== Polar metabolites in the mouse cerebellum at 59 versus 16 weeks of age ==

Polar metabolites were compared in the cerebellum of PBS-perfused male and female C57BL/6NCrl mice at 16 weeks (young adult) and 59 weeks (late adult). Extracts were analysed by hydrophilic-interaction liquid chromatography with negative-mode mass spectrometry.

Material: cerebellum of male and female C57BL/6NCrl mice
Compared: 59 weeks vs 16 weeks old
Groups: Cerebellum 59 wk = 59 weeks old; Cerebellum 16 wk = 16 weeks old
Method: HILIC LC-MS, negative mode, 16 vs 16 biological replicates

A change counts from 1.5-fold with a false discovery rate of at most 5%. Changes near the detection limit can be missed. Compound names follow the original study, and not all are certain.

Of 186 compounds tested, 2 were higher and 3 lower in “Cerebellum 59 wk” than in “Cerebellum 16 wk”.

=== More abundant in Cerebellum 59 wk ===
Cholesterol sulfate | 1.6x, 13/16 agree, q=0.04
Ala-Thr | 1.6x, 14/16 agree, q=0.03

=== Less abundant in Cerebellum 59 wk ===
Cytidine | 2.8x, 16/16 agree, q=0.001
Hypotaurine | 2.2x, 16/16 agree, q=0.003
Saccharopine | 1.7x, 16/16 agree, q=0.001

Cholesterol sulfate is higher in the older cerebellum. Cytidine and hypotaurine are lower in the older cerebellum.